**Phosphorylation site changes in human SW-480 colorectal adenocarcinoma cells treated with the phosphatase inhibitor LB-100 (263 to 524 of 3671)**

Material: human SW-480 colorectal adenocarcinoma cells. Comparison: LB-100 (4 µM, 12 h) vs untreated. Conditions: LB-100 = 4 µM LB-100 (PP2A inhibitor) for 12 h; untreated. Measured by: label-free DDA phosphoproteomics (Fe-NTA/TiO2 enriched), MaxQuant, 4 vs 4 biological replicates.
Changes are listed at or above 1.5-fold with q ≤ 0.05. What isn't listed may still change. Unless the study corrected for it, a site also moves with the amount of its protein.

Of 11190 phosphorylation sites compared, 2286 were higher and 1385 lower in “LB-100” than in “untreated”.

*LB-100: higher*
Symbol	Site	Protein id	Protein name	Factor	Replicates agreeing
ZC3HAV1	T393	Q7Z2W4	Zinc finger CCCH-type antiviral protein 1	5.5×	4/4
LARP1	S1040	Q6PKG0	La-related protein 1	5.4×	3/3
VIM	S39	P08670	Vimentin	5.4×	3/3
TACC3	T59	Q9Y6A5	Transforming acidic coiled-coil-containing protein 3	5.4×	4/4
KRT8	S15	P05787	Keratin, type II cytoskeletal 8	5.3×	4/4
SMTN	S357	P53814	Smoothelin	5.3×	4/4
MKI67	S878	P46013	Proliferation marker protein Ki-67	5.3×	4/4
PPP6R3	S579	Q5H9R7	Serine/threonine-protein phosphatase 6 regulatory subunit 3	5.3×	4/4
PLEC	S4590	Q15149	Plectin	5.3×	4/4
NOLC1	S303	Q14978	Nucleolar and coiled-body phosphoprotein 1	5.3×	4/4
VIM	S10	P08670	Vimentin	5.3×	4/4
MKI67	S1740	P46013	Proliferation marker protein Ki-67	5.3×	4/4
PBK	T9	Q96KB5	Lymphokine-activated killer T-cell-originated protein kinase	5.3×	4/4
RPS6	S247	P62753	Small ribosomal subunit protein eS6	5.3×	4/4
SMTN	S729	P53814	Smoothelin	5.2×	4/4
HJURP	S686	Q8NCD3	Holliday junction recognition protein	5.2×	3/3
FLNB	S983	O75369	Filamin-B	5.2×	4/4
PDLIM7	S78	Q9NR12	PDZ and LIM domain protein 7	5.2×	4/4
MAP1B	S561	P46821	Microtubule-associated protein 1B	5.2×	4/4
MKI67	T1355	P46013	Proliferation marker protein Ki-67	5.2×	4/4
KNTC1	S1034	P50748	Kinetochore-associated protein 1	5.2×	3/3
EIF4G1	S1077	Q04637	Eukaryotic translation initiation factor 4 gamma 1	5.2×	4/4
NCL	T76	P19338	Nucleolin	5.1×	4/4
KNL1	S837	Q8NG31	Outer kinetochore KNL1 complex subunit KNL1	5.1×	3/3
SPAG9	S311	O60271	C-Jun-amino-terminal kinase-interacting protein 4	5.1×	4/4
DBNL	T291	Q9UJU6	Drebrin-like protein	5.1×	4/4
SNX3	S72	O60493	Sorting nexin-3	5.1×	4/4
BOD1L1	S1077	Q8NFC6	Biorientation of chromosomes in cell division protein 1-like 1	5.1×	4/4
ANLN	T364	Q9NQW6	Anillin	5.1×	4/4
WIZ	S1480	O95785	Protein Wiz	5.1×	2/2
LARP4B	S498	Q92615	La-related protein 4B	5×	4/4
SPAG9	S594	O60271	C-Jun-amino-terminal kinase-interacting protein 4	5×	4/4
UTP14A	S434	Q9BVJ6	U3 small nucleolar RNA-associated protein 14 homolog A	5×	4/4
MKI67	S1546	P46013	Proliferation marker protein Ki-67	5×	4/4
TJP2	T1131	Q9UDY2	Tight junction protein 2	4.9×	3/3
SPAST	T292	Q9UBP0	Spastin	4.9×	3/3
HMGA1	S36	P17096	High mobility group protein HMG-I/HMG-Y	4.9×	4/4
HECTD1	S357	Q9ULT8	E3 ubiquitin-protein ligase HECTD1	4.9×	4/4
H2AX	S122	P16104	Histone H2AX	4.9×	4/4
MKI67	S507	P46013	Proliferation marker protein Ki-67	4.9×	4/4
DEK	S210	P35659	Protein DEK	4.9×	4/4
PAWR	S231	Q96IZ0	PRKC apoptosis WT1 regulator protein	4.9×	3/3
MKI67	T588	P46013	Proliferation marker protein Ki-67	4.9×	4/4
NPM1	T199	P06748	Nucleophosmin	4.9×	4/4
XRN2	T439	Q9H0D6	5'-3' exoribonuclease 2	4.9×	4/4
PPP1R12A	S995	O14974	Protein phosphatase 1 regulatory subunit 12A	4.8×	3/3
SEPTIN7	T426	Q16181	Septin-7	4.8×	4/4
MYBBP1A	S1186	Q9BQG0	Myb-binding protein 1A	4.8×	4/4
SERBP1	S219	Q8NC51	SERPINE1 mRNA-binding protein 1	4.8×	4/4
CDCA8	T106	Q53HL2	Borealin	4.8×	4/4
PUM1	T1150	Q14671	Pumilio homolog 1	4.8×	4/4
AFAP1L2	S484	Q8N4X5	Actin filament-associated protein 1-like 2	4.8×	4/4
MKI67	T1540	P46013	Proliferation marker protein Ki-67	4.7×	4/4
WBP11	S600	Q9Y2W2	WW domain-binding protein 11	4.7×	4/4
RBM27	S914	Q9P2N5	RNA-binding protein 27	4.7×	4/4
CAMK2D	S319	Q13557	Calcium/calmodulin-dependent protein kinase type II subunit delta	4.7×	3/3
BRD2	T6	P25440	Bromodomain-containing protein 2	4.7×	4/4
VIM	S73	P08670	Vimentin	4.7×	4/4
AURKB	T232	Q96GD4	Aurora kinase B	4.7×	4/4
AHNAK	S5031	Q09666	Neuroblast differentiation-associated protein AHNAK	4.7×	4/4
MARK3	S643	P27448	MAP/microtubule affinity-regulating kinase 3	4.7×	4/4
KRT8	S9	P05787	Keratin, type II cytoskeletal 8	4.7×	2/2
SGO2	S1085	Q562F6	Shugoshin 2	4.7×	4/4
RPS9	S163	P46781	Small ribosomal subunit protein uS4	4.7×	3/3
SARG	S560	Q9BW04	Specifically androgen-regulated gene protein	4.6×	4/4
CORO7	S21	P57737	Coronin-7	4.6×	4/4
LRRFIP1	S766	Q32MZ4	Leucine-rich repeat flightless-interacting protein 1	4.6×	4/4
ZBTB7A	T405	O95365	Zinc finger and BTB domain-containing protein 7A	4.6×	4/4
SNRPA1	S178	P09661	U2 small nuclear ribonucleoprotein A'	4.6×	3/3
LMNA	S12	P02545	Prelamin-A/C	4.6×	4/4
MARCKS	S167	P29966	Myristoylated alanine-rich C-kinase substrate	4.6×	4/4
AKAP12	S371	Q02952	A-kinase anchor protein 12	4.6×	4/4
NCL	T121	P19338	Nucleolin	4.6×	4/4
ITGB4	S1486	P16144	Integrin beta-4	4.6×	4/4
AKAP12	S286	Q02952	A-kinase anchor protein 12	4.6×	4/4
KRT19	S10	P08727	Keratin, type I cytoskeletal 19	4.6×	3/3
KRT19	S46	P08727	Keratin, type I cytoskeletal 19	4.5×	4/4
KRT8	S400	P05787	Keratin, type II cytoskeletal 8	4.5×	4/4
DBNL	S269	Q9UJU6	Drebrin-like protein	4.5×	4/4
ANAPC1	S355	Q9H1A4	Anaphase-promoting complex subunit 1	4.5×	4/4
ZC3H14	S132	Q6PJT7	Zinc finger CCCH domain-containing protein 14	4.5×	3/3
ANLN	S927	Q9NQW6	Anillin	4.5×	3/3
MKI67	T1233	P46013	Proliferation marker protein Ki-67	4.5×	4/4
NOLC1	T597	Q14978	Nucleolar and coiled-body phosphoprotein 1	4.5×	4/4
VIM	S42	P08670	Vimentin	4.5×	4/4
KIF4A	T799	O95239	Chromosome-associated kinesin KIF4A	4.4×	4/4
NOP56	T538	O00567	Nucleolar protein 56	4.4×	4/4
SMTN	S277	P53814	Smoothelin	4.4×	4/4
ANLN	T401	Q9NQW6	Anillin	4.4×	4/4
TOP2A	S1374	P11388	DNA topoisomerase 2-alpha	4.4×	4/4
PCM1	S1283	Q15154	Pericentriolar material 1 protein	4.4×	4/4
BCAR3	S290	O75815	Breast cancer anti-estrogen resistance protein 3	4.4×	4/4
KIF23	T450	Q02241	Kinesin-like protein KIF23	4.4×	4/4
MKI67	T2325	P46013	Proliferation marker protein Ki-67	4.4×	4/4
TERF2IP	S43	Q9NYB0	Telomeric repeat-binding factor 2-interacting protein 1	4.4×	4/4
CEP170	S958	Q5SW79	Centrosomal protein of 170 kDa	4.4×	4/4
ANXA2	T19	P07355	Annexin A2	4.3×	4/4
BCLAF1	S450	Q9NYF8	Bcl-2-associated transcription factor 1	4.3×	4/4
PRRC2A	S383	P48634	Protein PRRC2A	4.3×	4/4
ASPM	T647	Q8IZT6	Abnormal spindle-like microcephaly-associated protein	4.3×	3/3
RPS6	S235	P62753	Small ribosomal subunit protein eS6	4.3×	4/4
PAK2	S58	Q13177	Serine/threonine-protein kinase PAK 2	4.3×	3/3
EIF4G1	T647	Q04637	Eukaryotic translation initiation factor 4 gamma 1	4.3×	4/4
RPL24	T83	P83731	Large ribosomal subunit protein eL24	4.3×	4/4
ACIN1	S698	Q9UKV3	Apoptotic chromatin condensation inducer in the nucleus	4.3×	4/4
RABL6	T408	Q3YEC7	Rab-like protein 6	4.3×	4/4
API5	S457	Q9BZZ5	Apoptosis inhibitor 5	4.3×	3/3
SURF6	T229	O75683	Surfeit locus protein 6	4.3×	4/4
STAU1	T372	O95793	Double-stranded RNA-binding protein Staufen homolog 1	4.3×	4/4
TPX2	S125	Q9ULW0	Targeting protein for Xklp2	4.3×	3/3
TTK	T33	P33981	Dual specificity protein kinase TTK	4.2×	4/4
RPRD2	S965	Q5VT52	Regulation of nuclear pre-mRNA domain-containing protein 2	4.2×	3/3
EIF5	S10	P55010	Eukaryotic translation initiation factor 5	4.2×	4/4
C8orf33	T19	Q9H7E9	UPF0488 protein C8orf33	4.2×	4/4
ALG3	S11	Q92685	Dol-P-Man:Man(5)GlcNAc(2)-PP-Dol alpha-1,3-mannosyltransferase	4.2×	4/4
SORBS1	S326	Q9BX66	Sorbin and SH3 domain-containing protein 1	4.2×	4/4
MKI67	S1329	P46013	Proliferation marker protein Ki-67	4.2×	4/4
RSL1D1	T465	O76021	Ribosomal L1 domain-containing protein 1	4.2×	4/4
RNF25	S450	Q96BH1	E3 ubiquitin-protein ligase RNF25	4.2×	4/4
DDX3X	S594	O00571	ATP-dependent RNA helicase DDX3X	4.2×	4/4
OTUD7B	S100	Q6GQQ9	OTU domain-containing protein 7B	4.2×	4/4
REPS1	S143	Q96D71	RalBP1-associated Eps domain-containing protein 1	4.2×	4/4
CBX8	S332	Q9HC52	Chromobox protein homolog 8	4.2×	4/4
SARG	S313	Q9BW04	Specifically androgen-regulated gene protein	4.2×	3/3

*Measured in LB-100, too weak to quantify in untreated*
Gene name	Site	Protein id	Description	Replicates detected
AKAP11	S1611	Q9UKA4	A-kinase anchor protein 11	4/4
EPS8L2	T303	Q9H6S3	Epidermal growth factor receptor kinase substrate 8-like protein 2	4/4
MPRIP	S192	Q6WCQ1	Myosin phosphatase Rho-interacting protein	4/4
RAPGEF6	S1070	Q8TEU7	Rap guanine nucleotide exchange factor 6	4/4
MATR3	S533	P43243	Matrin-3	4/4
DDX20	S500	Q9UHI6	Probable ATP-dependent RNA helicase DDX20	4/4
VPS37A	S18	Q8NEZ2	Vacuolar protein sorting-associated protein 37A	4/4
DDX21	S7	Q9NR30	Nucleolar RNA helicase 2	4/4
STAU1	S208	O95793	Double-stranded RNA-binding protein Staufen homolog 1	4/4
DCUN1D4	S71	Q92564	DCN1-like protein 4	4/4
KIF2C	S106	Q99661	Kinesin-like protein KIF2C	4/4
SEC63	T537	Q9UGP8	Translocation protein SEC63 homolog	4/4
FAM83G	S688	A6ND36	Protein FAM83G	4/4

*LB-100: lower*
Gene	Site	Protein id	Description	Factor	Replicates agreeing
KAT7	S124	O95251	Histone acetyltransferase KAT7	2.8×	4/4
SETD2	S1098	Q9BYW2	Histone-lysine N-methyltransferase SETD2	2.8×	3/3
BRD8	S579	Q9H0E9	Bromodomain-containing protein 8	2.8×	4/4
PPP4R3A	S777	Q6IN85	Serine/threonine-protein phosphatase 4 regulatory subunit 3A	2.8×	4/4
MED12	S700	Q93074	Mediator of RNA polymerase II transcription subunit 12	2.8×	4/4
EDAR	T261	Q9UNE0	Tumor necrosis factor receptor superfamily member EDAR	2.8×	4/4
PHF14	S290	O94880	PHD finger protein 14	2.8×	4/4
ZFP91	S83	Q96JP5	E3 ubiquitin-protein ligase ZFP91	2.8×	4/4
NSRP1	S291	Q9H0G5	Nuclear speckle splicing regulatory protein 1	2.8×	3/3
TRAF2	S11	Q12933	TNF receptor-associated factor 2	2.7×	3/3
CLK4	S138	Q9HAZ1	Dual specificity protein kinase CLK4	2.7×	4/4
CDK12	S685	Q9NYV4	Cyclin-dependent kinase 12	2.7×	4/4
GYS1	S645	P13807	Glycogen [starch] synthase, muscle	2.7×	3/3
SMARCA5	S66	O60264	SWI/SNF-related matrix-associated actin-dependent regulator of chromatin subfamily A member 5	2.7×	4/4
WIZ	S1146	O95785	Protein Wiz	2.7×	3/3
CIR1	S394	Q86X95	Corepressor interacting with RBPJ 1	2.7×	3/3
SCRIB	S1309	Q14160	Protein scribble homolog	2.7×	4/4
EDAR	S286	Q9UNE0	Tumor necrosis factor receptor superfamily member EDAR	2.7×	4/4
FOXK1	S243	P85037	Forkhead box protein K1	2.7×	2/2
CENPC	S773	Q03188	Centromere protein C	2.7×	2/2
HP1BP3	S441 and/or S442 and/or S446	Q5SSJ5	Heterochromatin protein 1-binding protein 3	2.7×	3/3
CLK3	S76 and/or S78	P49761	Dual specificity protein kinase CLK3	2.6×	2/2
GATAD2B	S122	Q8WXI9	Transcriptional repressor p66-beta	2.6×	3/3
TOX4	S178	O94842	TOX high mobility group box family member 4	2.6×	4/4
NFIC	S333	P08651	Nuclear factor 1 C-type	2.6×	4/4
PDLIM2	S129	Q96JY6	PDZ and LIM domain protein 2	2.6×	4/4
DCP1A	S525	Q9NPI6	mRNA-decapping enzyme 1A	2.6×	4/4
IGF2R	S2484	P11717	Cation-independent mannose-6-phosphate receptor	2.6×	4/4
TOP2A	S1354	P11388	DNA topoisomerase 2-alpha	2.6×	4/4
TMF1	T929	P82094	TATA element modulatory factor	2.6×	2/2
NCOR2	S2203	Q9Y618	Nuclear receptor corepressor 2	2.6×	4/4
ZNF777	S604	Q9ULD5	Zinc finger protein 777	2.6×	2/2
OXR1	S202	Q8N573	Oxidation resistance protein 1	2.6×	4/4
HCFC1	S2019	P51610	Host cell factor 1	2.6×	4/4
ZC3H13	S1068	Q5T200	Zinc finger CCCH domain-containing protein 13	2.6×	4/4
KDM2A	S692	Q9Y2K7	Lysine-specific demethylase 2A	2.6×	4/4
KAT14	S416	Q9H8E8	Cysteine-rich protein 2-binding protein	2.6×	4/4
SNIP1	S76	Q8TAD8	Smad nuclear-interacting protein 1	2.5×	4/4
BCKDK	S31	O14874	Branched-chain alpha-ketoacid dehydrogenase kinase	2.5×	2/2
SF3B1	T303	O75533	Splicing factor 3B subunit 1	2.5×	4/4
HUNK	S585	P57058	Hormonally up-regulated neu tumor-associated kinase	2.5×	3/3
SLX4	S1469	Q8IY92	Structure-specific endonuclease subunit SLX4	2.5×	3/3
YTHDC2	S1090	Q9H6S0	3'-5' RNA helicase YTHDC2	2.5×	2/2
POGZ	S1364	Q7Z3K3	Pogo transposable element with ZNF domain	2.5×	4/4
CASP8AP2	S875	Q9UKL3	CASP8-associated protein 2	2.5×	2/2
GATAD2B	S129	Q8WXI9	Transcriptional repressor p66-beta	2.5×	4/4
SCAF1	S734	Q9H7N4	Splicing factor, arginine/serine-rich 19	2.5×	4/4
EPB41L4A	S541	Q9HCS5	Band 4.1-like protein 4A	2.5×	3/3
CCNE2	S21	O96020	G1/S-specific cyclin-E2	2.5×	4/4
ATAD2	S1200	Q6PL18	ATPase family AAA domain-containing protein 2	2.5×	4/4
VAMP8	T54	Q9BV40	Vesicle-associated membrane protein 8	2.5×	4/4
NOL8	S890	Q76FK4	Nucleolar protein 8	2.5×	4/4
NSD1	S486	Q96L73	Histone-lysine N-methyltransferase, H3 lysine-36 specific	2.5×	3/3
ZC3HC1	S359	Q86WB0	Zinc finger C3HC-type protein 1	2.5×	4/4
IRF2BP2	S457	Q7Z5L9	Interferon regulatory factor 2-binding protein 2	2.5×	3/3
NOP14	S146	P78316	Nucleolar protein 14	2.5×	4/4
HJURP	S210	Q8NCD3	Holliday junction recognition protein	2.5×	2/2
ADD3	S677	Q9UEY8	Gamma-adducin	2.5×	4/4
TJP2	S432	Q9UDY2	Tight junction protein 2	2.5×	4/4
SPTBN1	S2164	Q01082	Spectrin beta chain, non-erythrocytic 1	2.5×	4/4
LEO1	S294 and/or S300	Q8WVC0	RNA polymerase-associated protein LEO1	2.5×	4/4
MBIP	S91	Q9NS73	MAP3K12-binding inhibitory protein 1	2.4×	4/4
TFAP4	S139	Q01664	Transcription factor AP-4	2.4×	4/4
NCL	S206	P19338	Nucleolin	2.4×	4/4
NCOR2	S1025	Q9Y618	Nuclear receptor corepressor 2	2.4×	4/4
NHSL3	S979	Q9P206	NHS-like protein 3	2.4×	2/2
JADE3	S774	Q92613	Protein Jade-3	2.4×	4/4
GSTCD	S233	Q8NEC7	Glutathione S-transferase C-terminal domain-containing protein	2.4×	2/2
TTF1	S487	Q15361	Transcription termination factor 1	2.4×	4/4
ATN1	S168	P54259	Atrophin-1	2.4×	2/2
LMNA	S619	P02545	Prelamin-A/C	2.4×	4/4
TICRR	S1001	Q7Z2Z1	Treslin	2.4×	4/4
HJURP	S211	Q8NCD3	Holliday junction recognition protein	2.4×	3/3
OSBPL8	S810	Q9BZF1	Oxysterol-binding protein-related protein 8	2.4×	4/4
MELK	S505	Q14680	Maternal embryonic leucine zipper kinase	2.4×	4/4
MCM3	S711	P25205	DNA replication licensing factor MCM3	2.4×	4/4
OXR1	S201	Q8N573	Oxidation resistance protein 1	2.4×	4/4
ITPRID2	S737	P28290	Protein ITPRID2	2.4×	2/2
FOXK1	S257	P85037	Forkhead box protein K1	2.4×	4/4
ACD	S339	Q96AP0	Adrenocortical dysplasia protein homolog	2.4×	4/4
PRP4K	S20	Q13523	Serine/threonine-protein kinase PRP4 homolog	2.4×	4/4
AHNAK	S5739	Q09666	Neuroblast differentiation-associated protein AHNAK	2.4×	4/4
CHD4	S1535	Q14839	Chromodomain-helicase-DNA-binding protein 4	2.4×	4/4
SLC25A5/SLC25A6	S42	P05141	ADP/ATP translocase 2	2.4×	2/2
ZNF106	S1370	Q9H2Y7	Zinc finger protein 106	2.4×	4/4
MAST3	S1223	O60307	Microtubule-associated serine/threonine-protein kinase 3	2.4×	2/2
ACIN1	S478	Q9UKV3	Apoptotic chromatin condensation inducer in the nucleus	2.4×	4/4
SRRM2	S1824	Q9UQ35	Serine/arginine repetitive matrix protein 2	2.4×	4/4
ATP6V0A2	S695	Q9Y487	V-type proton ATPase 116 kDa subunit a 2	2.4×	2/2
TOP2A	S1106	P11388	DNA topoisomerase 2-alpha	2.4×	4/4
SRRM1	S532	Q8IYB3	Serine/arginine repetitive matrix protein 1	2.4×	2/2
NKD1	S348	Q969G9	Protein naked cuticle homolog 1	2.4×	4/4
HTATSF1	S713	O43719	17S U2 SnRNP complex component HTATSF1	2.3×	4/4
SRRM2	S783	Q9UQ35	Serine/arginine repetitive matrix protein 2	2.3×	4/4
TLE3	S245	Q04726	Transducin-like enhancer protein 3	2.3×	4/4
SAP30BP	S77	Q9UHR5	SAP30-binding protein	2.3×	4/4
ADD1	S586	P35611	Alpha-adducin	2.3×	2/2
CTPS1	S574	P17812	CTP synthase 1	2.3×	4/4
BRD7	S289	Q9NPI1	Bromodomain-containing protein 7	2.3×	2/2
TOP2A	S1351	P11388	DNA topoisomerase 2-alpha	2.3×	4/4
DLG5	S1000	Q8TDM6	Disks large homolog 5	2.3×	3/3
SCAF11	S405	Q99590	Protein SCAF11	2.3×	4/4
OSBPL8	S808	Q9BZF1	Oxysterol-binding protein-related protein 8	2.3×	4/4
SSH3	S9	Q8TE77	Protein phosphatase Slingshot homolog 3	2.3×	3/3
NFIC	S339	P08651	Nuclear factor 1 C-type	2.3×	4/4
AHNAK	S5749	Q09666	Neuroblast differentiation-associated protein AHNAK	2.3×	4/4
FOXK2	T389	Q01167	Forkhead box protein K2	2.3×	4/4
ZNF770	S636	Q6IQ21	Zinc finger protein 770	2.3×	4/4
EDAR	S274	Q9UNE0	Tumor necrosis factor receptor superfamily member EDAR	2.3×	4/4
UBQLN4	S114	Q9NRR5	Ubiquilin-4	2.3×	4/4
TICRR	S1141 and/or T1146	Q7Z2Z1	Treslin	2.3×	4/4
C16orf87	S50	Q6PH81	UPF0547 protein C16orf87	2.3×	2/2
SRRM2	S395	Q9UQ35	Serine/arginine repetitive matrix protein 2	2.3×	4/4
ESS2	S395	Q96DF8	Splicing factor ESS-2 homolog	2.3×	3/3
SHROOM2	S1171	Q13796	Protein Shroom2	2.3×	4/4
RPRD2	S485	Q5VT52	Regulation of nuclear pre-mRNA domain-containing protein 2	2.3×	4/4
PODXL2	S596	Q9NZ53	Podocalyxin-like protein 2	2.3×	4/4
ARHGEF11	T668	O15085	Rho guanine nucleotide exchange factor 11	2.3×	2/2
SLC16A1	T466	P53985	Monocarboxylate transporter 1	2.3×	3/3
ZC3H11A	S171	O75152	Zinc finger CCCH domain-containing protein 11A	2.3×	4/4
AGGF1	S7 and/or S11	Q8N302	Angiogenic factor with G patch and FHA domains 1	2.3×	4/4
CBFA2T2	S264	O43439	Protein CBFA2T2	2.3×	2/2
TFAP4	S124	Q01664	Transcription factor AP-4	2.3×	4/4
PHF2	S1059	O75151	Lysine-specific demethylase PHF2	2.3×	4/4
PPP4R3A	S771	Q6IN85	Serine/threonine-protein phosphatase 4 regulatory subunit 3A	2.2×	4/4